GRK3, G protein-coupled receptor kinase 3 in Homo sapiens

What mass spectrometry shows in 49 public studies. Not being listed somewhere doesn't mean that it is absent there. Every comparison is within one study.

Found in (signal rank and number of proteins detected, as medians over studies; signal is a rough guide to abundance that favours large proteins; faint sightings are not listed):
- lymphoma cell lines | rank 750 of 9100 (1 study)
- skull | rank 820 of 5100 (1 study)
- vertebra | rank 1200 of 5700 (1 study)
- pelvis | rank 1100 of 5400 (1 study)
- vertebra bone marrow | rank 1400 of 5400 (1 study)
- SEM cells | rank 2000 of 8100 (1 study)
- subcutaneous adipose tissue | rank 1500 of 3900 (1 study)
- pelvis bone marrow | rank 1900 of 5500 (1 study)
- MAST109 cells | rank 2500 of 8700 (1 study)
- BE(2)-C cells | rank 2400 of 7400 (1 study)
- KCNR cells | rank 2600 of 8700 (1 study)
- temporal lobe | rank 1800 of 3800 (1 study)
- Mast97 cells | rank 2800 of 8700 (1 study)
- Jurkat cells | rank 2500 of 6500 (11 studies, middle half 1700 to 3300)
- frontal cortex | rank 1900 of 3700 (1 study)
- medulla oblongata | rank 1800 of 2900 (1 study)
- SH-SY5Y cells | rank 3100 of 8700 (7 studies, 1900 to 6000)
- sperm | rank 2500 of 5000 (4 studies, 1600 to 3500)
- occipital cortex | rank 2200 of 3800 (1 study)
- parietal cortex | rank 2300 of 3700 (1 study)
- Ramos cells | rank 3400 of 6800 (1 study)
- cerebellum | rank 2600 of 3900 (1 study)
- monocyte-derived mature dendritic cells (Homo sapiens with Human alphaherpesvirus 1) | rank 2600 of 3900 (1 study)
- monocyte-derived mature dendritic cells | rank 2600 of 3900 (1 study)
- monocyte-derived mature dendritic cells (Homo sapiens with Human alphaherpesvirus 2) | rank 2600 of 3800 (1 study)
- skull bone marrow | rank 2800 of 4300 (1 study)
- white matter | rank 3700 of 6900 (1 study)
- iPSC-derived macrophages | rank 4300 of 9100 (1 study)
- NT2-D1 cells | rank 3300 of 5000 (1 study)
- prefrontal cortex | rank 4900 of 8500 (1 study)
- T-ALL cells | rank 5000 of 7500 (1 study)
- HEK293 cells | rank 5300 of 8200 (1 study)
- hippocampal graft (Homo sapiens with Mus musculus) | rank 5200 of 7600 (1 study)
- LPS141 cells | rank 5800 of 8200 (1 study)

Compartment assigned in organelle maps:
- plasma membrane (UniProt gives postsynapse and presynapse) | iNeurons

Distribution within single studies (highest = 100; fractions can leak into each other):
- MDA-MB-157 cells 100, SUM149PT cells 88, HCC38 cells 86, CAL-51 cells 63, down to BT-20 cells 47
- BE-13 cells 100, ALL-SIL cells 86, PEER cells 83, COG-LL-332h cells 78, down to ALL-PO cells 13
- Jurkat cells 100, LPS141 cells 23, K562 cells 14, NCI-H2030 cells 12
- Jurkat cells 100, U2OS cells 3, MCF7 cells 3, K562 cells 2, down to LNCaP cells 1

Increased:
- DMAG-17 (3 days) vs untreated, in proliferative early-passage human IMR90 lung fibroblasts: 2.3× (n=3)
- day 10 of neuronal differentiation vs undifferentiated iPSCs, in human KOLF2.1J iPSCs differentiated into neurons in culture: quantified only in day 10 (n=5)
- day 14 of neuronal differentiation vs undifferentiated iPSCs, in human KOLF2.1J iPSCs differentiated into neurons in culture: quantified only in day 14 (n=5)
- day 21 of neuronal differentiation vs undifferentiated iPSCs, in human KOLF2.1J iPSCs differentiated into neurons in culture: quantified only in day 21 (n=5)
- day 28 of neuronal differentiation vs undifferentiated iPSCs, in human KOLF2.1J iPSCs differentiated into neurons in culture: quantified only in day 28 (n=5)
- EZH2 inhibitor vs DMSO, in human OCI-Ly18 diffuse large B cell lymphoma cells: 1.5× (n=4)
- DOT1L inhibitor plus EZH2 inhibitor vs DMSO, in human OCI-Ly18 diffuse large B cell lymphoma cells: 1.6× (n=4)

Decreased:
- day 4 vs day 0 of neuronal differentiation, in H9 human embryonic stem cells differentiating into induced neurons by NGN2 induction: 1.4× (n=2)
- day 6 vs day 0 of neuronal differentiation, in H9 human embryonic stem cells differentiating into induced neurons by NGN2 induction: 1.3× (n=2)
- day 12 vs day 0 of neuronal differentiation, in H9 human embryonic stem cells differentiating into induced neurons by NGN2 induction: 1.4× (n=2)
- tamoxifen-resistant (TAMR) cells with 4-hydroxytamoxifen vs parental cells in normal medium, in human MCF7 breast cancer cells: 4.3× (n=3)
- CAF-induced MDSC vs immature dendritic cells, in monocyte-derived myeloid cells from healthy human blood donors: 2.8× (n=3)
- 10 µM TBBPA vs DMSO (8 days), in in vitro differentiated human SGBS adipocytes: 5.8× (n=4)
- 10 µM TCBPA vs DMSO (8 days), in in vitro differentiated human SGBS adipocytes: 4.3× (n=4)
- differentiated vs undifferentiated, wild type, in human SH-SY5Y neuroblastoma cells: quantified only in Undiff WT (n=3)
- heterozygous USP7 knockout vs wild type, undifferentiated, in human SH-SY5Y neuroblastoma cells: 1.8× (n=3)
- FT671 vs DMSO, undifferentiated, in human SH-SY5Y neuroblastoma cells: 3.5× (n=3)
- retinoic acid in 10% FBS for 6 days vs undifferentiated, in human SH-SY5Y neuroblastoma cells: 2× (n=3)
- retinoic acid then retinoic acid plus TPA in 10% FBS for 6 days vs undifferentiated, in human SH-SY5Y neuroblastoma cells: 2.4× (n=3)
- retinoic acid then retinoic acid plus TPA in 3% FBS for 6 days vs undifferentiated, in human SH-SY5Y neuroblastoma cells: 3.1× (n=3)
- 3% FBS vs 10% FBS, both with retinoic acid for 6 days, in human SH-SY5Y neuroblastoma cells: quantified only in high RA d6 (n=3)
- differentiation for 10 days vs undifferentiated, wild type, in human SH-SY5Y neuroblastoma cells: 2.6× (n=3)

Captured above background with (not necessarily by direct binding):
- Flag-YTHDC1 pull-down vs empty vector pull-down, in anti-FLAG pull-downs from human HEK293T cells: quantified only in YTHDC1 WT (n=3)